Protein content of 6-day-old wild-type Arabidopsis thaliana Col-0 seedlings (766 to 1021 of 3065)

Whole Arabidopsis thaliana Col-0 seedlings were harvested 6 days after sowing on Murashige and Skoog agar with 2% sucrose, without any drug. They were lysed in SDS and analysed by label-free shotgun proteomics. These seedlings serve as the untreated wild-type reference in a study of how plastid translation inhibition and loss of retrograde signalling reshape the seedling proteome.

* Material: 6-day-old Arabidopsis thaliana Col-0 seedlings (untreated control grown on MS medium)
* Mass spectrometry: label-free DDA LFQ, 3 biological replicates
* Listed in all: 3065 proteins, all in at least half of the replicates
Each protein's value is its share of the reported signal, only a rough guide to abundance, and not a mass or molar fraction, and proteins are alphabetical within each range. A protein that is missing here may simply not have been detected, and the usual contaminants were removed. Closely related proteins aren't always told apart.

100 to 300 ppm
ABC transporter E family member 2 (ABCE2); Acetyl-coenzyme A carboxylase carboxyl transferase subunit beta, chloroplastic (accD); Acetyl-CoA acetyltransferase 2 (ACCT2); ACT domain-containing protein ACR12 (ACR12); Actin-3 (ACT3/ACT1); Peroxisomal acyl-coenzyme A oxidase 1 (ACX1); Acyl-coenzyme A oxidase 3, peroxisomal (ACX3); Acetolactate synthase small subunit 1, chloroplastic (AHASS1); Anaerobic nitrite reductase AHB1 (AHB1); Peroxisomal fatty acid beta-oxidation multifunctional protein AIM1 (AIM1); Actin-interacting protein 1-2 (AIP1-2); Bifunctional aspartokinase/homoserine dehydrogenase 1, chloroplastic (AKHSDH1); Aminoaldehyde dehydrogenase ALDH10A8, chloroplastic (ALDH10A8); Delta-1-pyrroline-5-carboxylate dehydrogenase 12A1, mitochondrial (ALDH12A1); Succinate-semialdehyde dehydrogenase, mitochondrial (ALDH5F1).
Aldehyde dehydrogenase family 7 member B4 (ALDH7B4); Acetolactate synthase, chloroplastic (ALS); Metacaspase-4 (AMC4); Annexin D4 (ANN4); Acclimation of photosynthesis to environment (APE1); Amidophosphoribosyltransferase 2, chloroplastic (ASE2); Alpha-soluble NSF attachment protein 2 (ASNAP2); NAD(P)-linked oxidoreductase superfamily protein (At1g04420); transaldolase (At1g12230); Inosine-5'-monophosphate dehydrogenase 2 (At1g16350); Eukaryotic peptide chain release factor GTP-binding subunit (At1g18070); Phospho-2-dehydro-3-deoxyheptonate aldolase (At1g22410); Inner membrane localized protein (At1g42960); Coatomer subunit alpha-1 (At1g62020); GMP synthase [glutamine-hydrolyzing] (At1g63660).
Probable lactoylglutathione lyase, chloroplastic (At1g67280); Probable phosphoribosylformylglycinamidine synthase, chloroplastic/mitochondrial (At1g74260); Uncharacterized protein At2g14880 (At2g14880); Probable N-acetyl-gamma-glutamyl-phosphate reductase, chloroplastic (At2g19940); NADH dehydrogenase [ubiquinone] 1 alpha subcomplex subunit 9, mitochondrial (At2g20360); NAD(P)-linked oxidoreductase superfamily protein (At2g21250); At2g27680/F15K20.22 (At2g27680); Uncharacterized protein At2g27730, mitochondrial (At2g27730); Uncharacterized protein At2g34460, chloroplastic (At2g34460); Nucleic acid-binding, OB-fold-like protein (At2g40660); 6,7-dimethyl-8-ribityllumazine synthase, chloroplastic (At2g44050); Expressed protein (At2g44640); 2S seed storage protein 2 (AT2S2); Histidine--tRNA ligase, cytoplasmic (At3g02760); Adenine nucleotide alpha hydrolases-like superfamily protein (At3g11930).
Chaperonin CPN60-like 2, mitochondrial (At3g13860); AT3g17020/K14A17_14 (At3g17020); AT3g23600/MDB19_9 (At3g23600); ARM repeat superfamily protein (At3g62530); Methionine--tRNA ligase, cytoplasmic (At4g13780); Uncharacterized protein At4g28440 (At4g28440); AT4g30010/F6G3_40 (At4g30010); Aminoacylase-1 (At4g38220); Protein LURP-one-related 15 (At5g01750); NADH dehydrogenase [ubiquinone] flavoprotein 1, mitochondrial (At5g08530); 3-hydroxyacyl-[acyl-carrier-protein] dehydratase (At5g10160); BIIDXI-like protein At5g11420 (At5g11420); ER membrane protein complex subunit 1 (At5g11560); Isocitrate dehydrogenase [NADP], chloroplastic/mitochondrial (At5g14590); Glutamate--tRNA ligase, cytoplasmic (At5g26710).
Uncharacterized protein At5g39570 (At5g39570); Pentatricopeptide repeat-containing protein At5g46580, chloroplastic (At5g46580); ATP synthase subunit delta', mitochondrial (At5g47030); Large ribosomal subunit protein bL19cy (At5g47190); Probable NADH dehydrogenase [ubiquinone] 1 alpha subcomplex subunit 5, mitochondrial (At5g52840); Probable quinone oxidoreductase (At5g61510); glucose-6-phosphate 1-epimerase (At5g66530); Copper transport protein ATX1 (ATX1); Importin N-terminal domain-containing protein (AXX17_At3g08520); Probable beta-D-xylosidase 7 (BXL7); Carbamoyl phosphate synthase small chain, chloroplastic (CARA); NADH--cytochrome b5 reductase 1 (CBR1); CBS domain-containing protein CBSX3, mitochondrial (CBSX3); Clathrin heavy chain 1 (CHC1); Chloroplastic ATP-dependent Clp protease proteolytic subunit 1 (clpP1).
ATP-dependent Clp protease proteolytic subunit 5, chloroplastic (CLPP5); ATP-dependent Clp protease proteolytic subunit-related protein 1, chloroplastic (CLPR1); ATP-dependent Clp protease proteolytic subunit-related protein 3, chloroplastic (CLPR3); ATP-dependent Clp protease proteolytic subunit-related protein 4, chloroplastic (CLPR4); ATP-dependent Clp protease ATP-binding subunit CLPT1, chloroplastic (CLPT1); Probable calcium-binding protein CML13 (CML13); Cytochrome c oxidase subunit 2 (COX2); Calcium-dependent protein kinase 3 (CPK3); 10 kDa chaperonin 2, chloroplastic (CPN10-2); Beta-fructofuranosidase, insoluble isoenzyme CWINV1 (CWINV1); Peptidyl-prolyl cis-trans isomerase CYP38, chloroplastic (CYP38); Cytochrome c-1 (CYTC-1); Diaminopimelate epimerase, chloroplastic (DAPF); Glutathione S-transferase DHAR3, chloroplastic (DHAR3); Phospho-2-dehydro-3-deoxyheptonate aldolase 2, chloroplastic (DHS2).
Divinyl chlorophyllide a 8-vinyl-reductase, chloroplastic (DVR); Pyruvate dehydrogenase E1 component subunit alpha-1, mitochondrial (E1 ALPHA); Very-long-chain enoyl-CoA reductase (ECR); Glutathione reductase, chloroplastic (EMB2360); Bifunctional 3-dehydroquinate dehydratase/shikimate dehydrogenase, chloroplastic (EMB3004); Rubredoxin family protein (ENH1); Eukaryotic peptide chain release factor subunit 1-2 (ERF1-2); At3g52500 (F22O6_120); F25A4.12 protein (F25A4.12); Uncharacterized protein F28N24.2 (F28N24.2); Eukaryotic translation initiation factor 3 subunit L (F4JY76); Putative pectinesterase (F5A13.5); F9D12.8 protein (F9D12.8); Fructose-bisphosphate aldolase 5, cytosolic (FBA5); Ferritin-1, chloroplastic (FER1).
Fasciclin-like arabinogalactan protein 2 (FLA2); Fasciclin-like arabinogalactan protein 7 (FLA7); Clustered mitochondria protein (FMT); F9L1.8 protein (FNRL); Farnesyl pyrophosphate synthase 1, mitochondrial (FPS1); NAD(P)H dehydrogenase (quinone) FQR1 (FQR1); Glyceraldehyde-3-phosphate dehydrogenase GAPCP1, chloroplastic (GAPCP1); Glycerol kinase (GLPK); Ferredoxin-dependent glutamate synthase 2, chloroplastic (GLU2); Glyoxylate/succinic semialdehyde reductase 2, chloroplastic (GLYR2); 14-3-3-like protein G-BOX factor 14 kappa (GRF8); Glutamate-1-semialdehyde 2,1-aminomutase 1, chloroplastic (GSA1); Glutathione S-transferase L3 (GSTL3); 2-hydroxyacyl-CoA lyase (HACL); Uroporphyrinogen decarboxylase 1, chloroplastic (HEME1).
Glyoxylate/hydroxypyruvate reductase A HPR2 (HPR2); Heat shock 70 kDa protein 4 (HSP70-4); Heat shock protein 90-6, mitochondrial (HSP90-6); Hexokinase-1 (HXK1); Aspartate--tRNA ligase 2, cytoplasmic (IBI1); Isocitrate dehydrogenase [NAD] regulatory subunit 1, mitochondrial (IDH1); Isocitrate dehydrogenase [NAD] catalytic subunit 5, mitochondrial (IDH5); Indole glucosinolate O-methyltransferase 5 (IGMT5); Protein ILITYHIA (ILA); 3-isopropylmalate dehydrogenase 1, chloroplastic (IMDH1); Isopentenyl-diphosphate Delta-isomerase II, chloroplastic (IPP2); Probable voltage-gated potassium channel subunit beta (KAB1); Very-long-chain 3-oxoacyl-CoA reductase 1 (KCR1); Kunitz trypsin inhibitor 5 (KTI5); Long chain acyl-CoA synthetase 4 (LACS4).
Long chain acyl-CoA synthetase 9, chloroplastic (LACS9); Leucine aminopeptidase 2, chloroplastic (LAP2); Light-harvesting complex-like protein 3 isotype 1, chloroplastic (LIL3.1); Protein LPA3 (LPA3); MLP-like protein 28 (MLP28); MLP-like protein 34 (MLP34); MLP-like protein 43 (MLP43); Methionine S-methyltransferase (MMT1); Aluminum induced protein with YGL and LRDR motifs (MQD19.19); Peptide methionine sulfoxide reductase A4, chloroplastic (MSR4); NAD-dependent malic enzyme 2, mitochondrial (NAD-ME2); Nucleosome assembly protein 1;1 (NAP1;1); Nitrilase 3 (NIT3); Probable nucleolar protein 5-2 (NOP5-2); Nudix hydrolase 3 (NUDT3).
12-oxophytodienoate reductase 1 (OPR1); Proline--tRNA ligase, chloroplastic/mitochondrial (OVA6); 5-oxoprolinase 1 (OXP1); Delta-1-pyrroline-5-carboxylate synthase A (P5CSA); Proteasome subunit alpha type-6-B (PAA2); Polyadenylate-binding protein 2 (PAB2); Proteasome subunit alpha type-4-A (PAC1); Probable plastid-lipid-associated protein 13, chloroplastic (PAP13); Bifunctional purple acid phosphatase 26 (PAP26); Proteasome subunit beta type-7-A (PBB1); Proteasome subunit beta type-2-B (PBD2); Proliferating cellular nuclear antigen 1 (PCNA); Pyridoxal 5'-phosphate synthase subunit PDX1.3 (PDX13); Peroxidase 3 (PER3); Peroxidase 44 (PER44).
6-phosphogluconate dehydrogenase, decarboxylating 1, chloroplastic (PGD1); Glucose-6-phosphate isomerase, cytosolic (PGIC); PGR5-like protein 1A, chloroplastic (PGRL1A); Phototropin-1 (PHOT1); Alpha-glucan phosphorylase 2, cytosolic (PHS2); Aquaporin PIP2-2 (PIP2-2); Probable aquaporin PIP2-6 (PIP2-6); PLAT domain-containing protein 1 (PLAT1); Malate dehydrogenase 1, peroxisomal (PMDH1); Phosphomannomutase (PMM); Polyribonucleotide nucleotidyltransferase 1, chloroplastic (PNP1); Serine/threonine-protein phosphatase 2A 65 kDa regulatory subunit A alpha isoform (PP2AA1); Protoporphyrinogen oxidase 1, chloroplastic (PPOX1); Profilin-1 (PRF1); Ribose-phosphate pyrophosphokinase 4 (PRS4).
Photosystem II repair protein PSB27-H1, chloroplastic (PSB27-1); Large ribosomal subunit protein cL37 (PSRP5); Insulin-degrading enzyme-like 1, peroxisomal (PXM16); Dihydropyrimidine dehydrogenase (NADP(+)), chloroplastic (PYD1); Ras-related protein RABC1 (RABC1); Ras-related protein RABD2c (RABD2C); Ras-related protein RABE1c (RABE1C); Ras-related protein RABG3f (RABG3F); Rubisco accumulation factor 1.1, chloroplastic (RAF1.1); Protein REDUCED CHLOROPLAST COVERAGE 2 (REC2); Protein RETICULATA-RELATED 4, chloroplastic (RER4); RGG repeats nuclear RNA binding protein B (RGGB); DEAD-box ATP-dependent RNA helicase 37 (RH37); Protein ROOT HAIR DEFECTIVE 3 (RHD3); Large ribosomal subunit protein uL1y (RPL10AB).
Large ribosomal subunit protein uL13c (RPL13); Large ribosomal subunit protein eL13x (RPL13D); Large ribosomal subunit protein eL14z (RPL14A); Large ribosomal subunit protein uL18c (RPL18); Large ribosomal subunit protein eL28y (RPL28C); Large ribosomal subunit protein eL31x (RPL31C); Large ribosomal subunit protein eL37z (RPL37A/RPL37C/RPL37B); 26S proteasome non-ATPase regulatory subunit 4 homolog (RPN10); 26S proteasome non-ATPase regulatory subunit 14 homolog (RPN11); 26S proteasome non-ATPase regulatory subunit 7 homolog A (RPN8A); 26S proteasome non-ATPase regulatory subunit 13 homolog A (RPN9A); Small ribosomal subunit protein uS10c (RPS10); Small ribosomal subunit protein eS10z (RPS10A); Small ribosomal subunit protein uS17x (RPS11C); Small ribosomal subunit protein eS12y (RPS12C).
Small ribosomal subunit protein uS15c (rps15); Small ribosomal subunit protein bS16cy (RPS16-1); Small ribosomal subunit protein eS19z (RPS19A); Small ribosomal subunit protein uS12y (RPS23B/RPS23A); Small ribosomal subunit protein eS24y (RPS24B); Small ribosomal subunit protein eS28z/eS28y (RPS28A); Small ribosomal subunit protein uS3z (RPS3A); Small ribosomal subunit protein eS7z (RPS7A); 26S proteasome regulatory subunit S10B homolog B (RPT4B); 26S proteasome regulatory subunit 8 homolog B (RPT6B); Reticulon-like protein B1 (RTNLB1); S-adenosylmethionine synthase 1 (SAM1); S-adenosylmethionine synthase 2 (SAM2); Selenium-binding protein 1 (SBP1); Stromal processing peptidase, chloroplastic (SPP).
Thiosulfate/3-mercaptopyruvate sulfurtransferase 1, mitochondrial (STR1); Synaptotagmin-1 (SYT1); Carbohydrate-binding-like fold (T12C14_60); DnaJ-like protein (T5J17.130); Obg-like ATPase 1 (T6H22.14); G patch domain-containing protein TGH (TGH); Protein TIC 214 (TIC214); Protein TIC 62, chloroplastic (TIC62); Eukaryotic translation initiation factor 3 subunit H (TIF3H1); Eukaryotic translation initiation factor 3 subunit I (TIF3I1); Temperature-induced lipocalin-1 (TIL); Transmembrane 9 superfamily member 9 (TMN9); Transportin-1 (TRN1); Tubulin alpha-3 chain (TUBA3/TUBA5); Tubulin beta-6 chain (TUBB6).
Tubulin beta-7 chain (TUBB7); Valine--tRNA ligase, mitochondrial 1 (TWN2); Ubiquitin-conjugating enzyme E2 36 (UBC36); Ubiquitin C-terminal hydrolase 12 (UBP12); UTP--glucose-1-phosphate uridylyltransferase 1 (UGP1); UMP-CMP kinase 3 (UMK3); Stress-response A/B barrel domain-containing protein UP3 (UP3); Uracil phosphoribosyltransferase, chloroplastic (UPP); Enhancer of mRNA-decapping protein 4 (VCS); V-type proton ATPase subunit G1 (VHA-G1); Villin-2 (VLN2); Probable xyloglucan endotransglucosylase/hydrolase protein 7 (XTH7); Xylose isomerase (XYLA); Protein YCF54, chloroplastic (YCF54); Zeta-carotene desaturase, chloroplastic/chromoplastic (ZDS1).
At1g58270/F19C14_8 (ZW9).